**Uncharacterized protein (5577284), Aedes aegypti**

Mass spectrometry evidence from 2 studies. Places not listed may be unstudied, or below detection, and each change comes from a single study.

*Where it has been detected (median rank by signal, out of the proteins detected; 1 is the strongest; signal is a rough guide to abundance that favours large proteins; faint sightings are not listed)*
  testis (Aedes aegypti with Wolbachia pipientis)	no. 1200 of 2400 (1 study)
  midgut	no. 1300 of 2900 (1 study)

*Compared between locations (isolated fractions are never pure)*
  early embryo vs testis, in Aedes aegypti: quantified only in testis (n=3)